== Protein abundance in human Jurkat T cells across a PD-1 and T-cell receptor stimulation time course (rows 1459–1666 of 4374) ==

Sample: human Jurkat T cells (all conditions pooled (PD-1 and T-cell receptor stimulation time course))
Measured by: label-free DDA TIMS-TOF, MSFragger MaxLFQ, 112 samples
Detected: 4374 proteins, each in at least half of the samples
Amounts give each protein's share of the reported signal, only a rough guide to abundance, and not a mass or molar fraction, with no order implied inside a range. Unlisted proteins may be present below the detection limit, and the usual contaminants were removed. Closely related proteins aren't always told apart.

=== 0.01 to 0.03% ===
Symbol	Protein id	Description
AATF	Q9NY61	Protein AATF
ABCF1	Q8NE71	ATP-binding cassette sub-family F member 1
ABI1	Q8IZP0	Abl interactor 1
AGPS	O00116	Alkyldihydroxyacetonephosphate synthase, peroxisomal
AIFM1	O95831	Apoptosis-inducing factor 1, mitochondrial
AIMP2	Q13155	Aminoacyl tRNA synthase complex-interacting multifunctional protein 2
AKAP8	O43823	A-kinase anchor protein 8
AKAP8L	Q9ULX6	A-kinase anchor protein 8-like
ANAPC7	Q9UJX3	Anaphase-promoting complex subunit 7
APBB1IP	Q7Z5R6	Amyloid beta A4 precursor protein-binding family B member 1-interacting protein
APMAP	Q9HDC9	Adipocyte plasma membrane-associated protein
ARHGAP1	Q07960	Rho GTPase-activating protein 1
ARID2	Q68CP9	AT-rich interactive domain-containing protein 2
ARL6IP1	Q15041	ADP-ribosylation factor-like protein 6-interacting protein 1
ARL8B	Q9NVJ2	ADP-ribosylation factor-like protein 8B
ARMC6	Q6NXE6	Armadillo repeat-containing protein 6
ASCC1	Q8N9N2	Activating signal cointegrator 1 complex subunit 1
ATP5F1D	P30049	ATP synthase F(1) complex subunit delta, mitochondrial
ATP5MK	Q96IX5	ATP synthase F(0) complex subunit k, mitochondrial
ATP5PF	P18859	ATP synthase peripheral stalk subunit F6, mitochondrial
BAG6	P46379	Large proline-rich protein BAG6
BCAP31	P51572	B-cell receptor-associated protein 31
BCL2L13	Q9BXK5	Bcl-2-like protein 13
BOD1L1	Q8NFC6	Biorientation of chromosomes in cell division protein 1-like 1
BOP1	Q14137	Ribosome biogenesis protein BOP1
BRD2	P25440	Bromodomain-containing protein 2
BTF3L4	Q96K17	Transcription factor BTF3 homolog 4
BZW1	Q7L1Q6	eIF5-mimic protein 2
CCDC124	Q96CT7	Coiled-coil domain-containing protein 124
CD3D	P04234	T-cell surface glycoprotein CD3 delta chain
CDK5	Q00535	Cyclin-dependent kinase 5
CERS2	Q96G23	Ceramide synthase 2
CLINT1	Q14677	Clathrin interactor 1
COG4	Q9H9E3	Conserved oligomeric Golgi complex subunit 4
COPS4	Q9BT78	COP9 signalosome complex subunit 4
COPS5	Q92905	COP9 signalosome complex subunit 5
COPS7B	Q9H9Q2	COP9 signalosome complex subunit 7b
CPSF1	Q10570	Cleavage and polyadenylation specificity factor subunit 1
CSRP1	P21291	Cysteine and glycine-rich protein 1
CTBP1	Q13363	C-terminal-binding protein 1
CTR9	Q6PD62	RNA polymerase-associated protein CTR9 homolog
DCP1A	Q9NPI6	mRNA-decapping enzyme 1A
DDX23	Q9BUQ8	Probable ATP-dependent RNA helicase DDX23
DDX56	Q9NY93	Probable ATP-dependent RNA helicase DDX56
DEF6	Q9H4E7	Differentially expressed in FDCP 6 homolog
DENR	O43583	Density-regulated protein
DERL1	Q9BUN8	Derlin-1
DIABLO	Q9NR28	Diablo IAP-binding mitochondrial protein
DNAJC11	Q9NVH1	DnaJ homolog subfamily C member 11
DOCK11	Q5JSL3	Dedicator of cytokinesis protein 11
DOHH	Q9BU89	Deoxyhypusine hydroxylase
DPF2	Q92785	Zinc finger protein ubi-d4
DYNLL2	Q96FJ2	Dynein light chain 2, cytoplasmic
EIF3F	O00303	Eukaryotic translation initiation factor 3 subunit F
EMC2	Q15006	ER membrane protein complex subunit 2
EPB41	P11171	Protein 4.1
ERAP1	Q9NZ08	Endoplasmic reticulum aminopeptidase 1
FAM107B	Q9H098	Protein FAM107B
FBXO38	Q6PIJ6	F-box only protein 38
FECH	P22830	Ferrochelatase, mitochondrial
FLII	Q13045	Protein flightless-1 homolog
FYB1	O15117	FYN-binding protein 1
GALK1	P51570	Galactokinase
GAPVD1	Q14C86	GTPase-activating protein and VPS9 domain-containing protein 1
GATAD2B	Q8WXI9	Transcriptional repressor p66-beta
GET3	O43681	ATPase GET3
GTF3C5	Q9Y5Q8	General transcription factor 3C polypeptide 5
H1-5	P16401	Histone H1.5
HDAC2	Q92769	Histone deacetylase 2
HDDC2	Q7Z4H3	5'-deoxynucleotidase HDDC2
HDHD5	Q9BXW7	Haloacid dehalogenase-like hydrolase domain-containing 5
HERC5	Q9UII4	E3 ISG15--protein ligase HERC5
HLA-B	P01889	HLA class I histocompatibility antigen, B alpha chain
HNRNPH2	P55795	Heterogeneous nuclear ribonucleoprotein H2
HPF1	Q9NWY4	Histone PARylation factor 1
IAH1	Q2TAA2	Isoamyl acetate-hydrolyzing esterase 1 homolog
IDH1	O75874	Isocitrate dehydrogenase [NADP] cytoplasmic
IGF2BP1	Q9NZI8	Insulin-like growth factor 2 mRNA-binding protein 1
IMPDH1	P20839	Inosine-5'-monophosphate dehydrogenase 1
IPO4	Q8TEX9	Importin-4
JPT2	Q9H910	Jupiter microtubule associated homolog 2
KIF11	P52732	Kinesin-like protein KIF11
KLC4	Q9NSK0	Kinesin light chain 4
KTN1	Q86UP2	Kinectin
LARP1	Q6PKG0	La-related protein 1
LCP2	Q13094	Lymphocyte cytosolic protein 2
LEMD2	Q8NC56	LEM domain-containing protein 2
LETM1	O95202	Mitochondrial proton/calcium exchanger protein
LGALS3BP	Q08380	Galectin-3-binding protein
LSM6	P62312	U6 snRNA-associated Sm-like protein LSm6
LTV1	Q96GA3	Protein LTV1 homolog
LYPLA2	O95372	Acyl-protein thioesterase 2
LZIC	Q8WZA0	Protein LZIC
MAP4K4	O95819	Mitogen-activated protein kinase kinase kinase kinase 4
MCMBP	Q9BTE3	Mini-chromosome maintenance complex-binding protein
MORF4L1	Q9UBU8	Mortality factor 4-like protein 1
MPST	P25325	3-mercaptopyruvate sulfurtransferase
MRPL46	Q9H2W6	Large ribosomal subunit protein mL46
MRPS6	P82932	Small ribosomal subunit protein bS6m
MT-CO2	P00403	Cytochrome c oxidase subunit 2
MYBBP1A	Q9BQG0	Myb-binding protein 1A
NAE1	Q13564	NEDD8-activating enzyme E1 regulatory subunit
NAXE	Q8NCW5	NAD(P)H-hydrate epimerase
NCAPG	Q9BPX3	Condensin complex subunit 3
NCOA5	Q9HCD5	Nuclear receptor coactivator 5
NDUFB1	O75438	NADH dehydrogenase [ubiquinone] 1 beta subcomplex subunit 1
NDUFB10	O96000	NADH dehydrogenase [ubiquinone] 1 beta subcomplex subunit 10
NDUFS1	P28331	NADH-ubiquinone oxidoreductase 75 kDa subunit, mitochondrial
NEK7	Q8TDX7	Serine/threonine-protein kinase Nek7
NELFE	P18615	Negative elongation factor E
NENF	Q9UMX5	Neudesin
NOP16	Q9Y3C1	Nucleolar protein 16
NOP2	P46087	28S rRNA (cytosine(4447)-C(5))-methyltransferase
NOSIP	Q9Y314	Nitric oxide synthase-interacting protein
NRBP1	Q9UHY1	Nuclear receptor-binding protein
NT5DC1	Q5TFE4	5'-nucleotidase domain-containing protein 1
NUDCD2	Q8WVJ2	NudC domain-containing protein 2
NUDT2	P50583	Bis(5'-nucleosyl)-tetraphosphatase [asymmetrical]
NUP153	P49790	Nuclear pore complex protein Nup153
NUP160	Q12769	Nuclear pore complex protein Nup160
NUP188	Q5SRE5	Nucleoporin NUP188
NUP54	Q7Z3B4	Nucleoporin p54
NUP58	Q9BVL2	Nucleoporin p58/p45
OAS3	Q9Y6K5	2'-5'-oligoadenylate synthase 3
OGDH	Q02218	2-oxoglutarate dehydrogenase complex component E1
OGFR	Q9NZT2	Opioid growth factor receptor
OSGEP	Q9NPF4	tRNA N6-adenosine threonylcarbamoyltransferase
PEPD	P12955	Xaa-Pro dipeptidase
PFN2	P35080	Profilin-2
PGM1	P36871	Phosphoglucomutase-1
PGRMC1	O00264	Membrane-associated progesterone receptor component 1
PICALM	Q13492	Phosphatidylinositol-binding clathrin assembly protein
PMVK	Q15126	Phosphomevalonate kinase
POLD1	P28340	DNA polymerase delta catalytic subunit
POLR2C	P19387	DNA-directed RNA polymerase II subunit RPB3
POLR2H	P52434	DNA-directed RNA polymerases I, II, and III subunit RPABC3
PPME1	Q9Y570	Protein phosphatase methylesterase 1
PPP1R12C	Q9BZL4	Protein phosphatase 1 regulatory subunit 12C
PPP1R7	Q15435	Protein phosphatase 1 regulatory subunit 7
PPP6C	O00743	Serine/threonine-protein phosphatase 6 catalytic subunit
PPP6R1	Q9UPN7	Serine/threonine-protein phosphatase 6 regulatory subunit 1
PRIM1	P49642	DNA primase small subunit
PRKAA1	Q13131	5'-AMP-activated protein kinase catalytic subunit alpha-1
PRP4K	Q13523	Serine/threonine-protein kinase PRP4 homolog
PRPSAP1	Q14558	Phosphoribosyl pyrophosphate synthase-associated protein 1
PSMB10	P40306	Proteasome subunit beta type-10
PURB	Q96QR8	Transcriptional regulator protein Pur-beta
PYGB	P11216	Glycogen phosphorylase, brain form
RAB2B	Q8WUD1	Ras-related protein Rab-2B
RBM22	Q9NW64	Pre-mRNA-splicing factor RBM22
RBM26	Q5T8P6	RNA-binding protein 26
RCOR1	Q9UKL0	REST corepressor 1
RELA	Q04206	Transcription factor p65
RIF1	Q5UIP0	Telomere-associated protein RIF1
RIOX1	Q9H6W3	Ribosomal oxygenase 1
RNF114	Q9Y508	E3 ubiquitin-protein ligase RNF114
RPL11	P62913	Large ribosomal subunit protein uL5
RPP30	P78346	Ribonuclease P protein subunit p30
RPS25	P62851	Small ribosomal subunit protein eS25
RPS27L	Q71UM5	Ribosomal protein eS27-like
S100A4	P26447	Protein S100-A4
SAR1B	Q9Y6B6	Small COPII coat GTPase SAR1B
SART1	O43290	U4/U6.U5 tri-snRNP-associated protein 1
SART3	Q15020	Spliceosome associated factor 3, U4/U6 recycling protein
SCAF4	O95104	SR-related and CTD-associated factor 4
SCFD1	Q8WVM8	Sec1 family domain-containing protein 1
SIT1	Q9Y3P8	Signaling threshold-regulating transmembrane adapter 1
SLC12A7	Q9Y666	Solute carrier family 12 member 7
SLC16A1	P53985	Monocarboxylate transporter 1
SLC25A4	P12235	ADP/ATP translocase 1
SLC25A6	P12236	ADP/ATP translocase 3
SLC4A7	Q9Y6M7	Sodium bicarbonate cotransporter 3
SMC1A	Q14683	Structural maintenance of chromosomes protein 1A
SMC4	Q9NTJ3	Structural maintenance of chromosomes protein 4
SOD2	P04179	Superoxide dismutase [Mn], mitochondrial
SON	P18583	Protein SON
SRI	P30626	Sorcin
STAT1	P42224	Signal transducer and activator of transcription 1-alpha/beta
STAU1	O95793	Double-stranded RNA-binding protein Staufen homolog 1
SUMF2	Q8NBJ7	Inactive C-alpha-formylglycine-generating enzyme 2
SV2A	Q7L0J3	Synaptic vesicle glycoprotein 2A
TAF10	Q12962	Transcription initiation factor TFIID subunit 10
TBL3	Q12788	Transducin beta-like protein 3
TDP1	Q9NUW8	Tyrosyl-DNA phosphodiesterase 1
THOC1	Q96FV9	THO complex subunit 1
THOP1	P52888	Thimet oligopeptidase
TIMM8A	O60220	Mitochondrial import inner membrane translocase subunit Tim8 A
TMED8	Q6PL24	Protein TMED8
TOMM40	O96008	Mitochondrial import receptor subunit TOM40 homolog
TOMM70	O94826	Mitochondrial import receptor subunit TOM70
TSPAN7	P41732	Tetraspanin-7
TSTD1	Q8NFU3	Thiosulfate:glutathione sulfurtransferase
TTC4	O95801	Tetratricopeptide repeat protein 4
TUBB2A	Q13885	Tubulin beta-2A chain
UBA2	Q9UBT2	SUMO-activating enzyme subunit 2
UBE2C	O00762	Ubiquitin-conjugating enzyme E2 C
UBQLN4	Q9NRR5	Ubiquilin-4
UQCRFS1	P47985	Cytochrome b-c1 complex subunit Rieske, mitochondrial
USP5	P45974	Ubiquitin carboxyl-terminal hydrolase 5
UTP14A	Q9BVJ6	U3 small nucleolar RNA-associated protein 14 homolog A
UTP6	Q9NYH9	U3 small nucleolar RNA-associated protein 6 homolog
VPS25	Q9BRG1	Vacuolar protein-sorting-associated protein 25
XPNPEP1	Q9NQW7	Xaa-Pro aminopeptidase 1
XPOT	O43592	Exportin-T
XRCC4	Q13426	DNA repair protein XRCC4
YLPM1	P49750	YLP motif-containing protein 1
ZNRD2	O60232	Protein ZNRD2
ZRANB2	O95218	Zinc finger Ran-binding domain-containing protein 2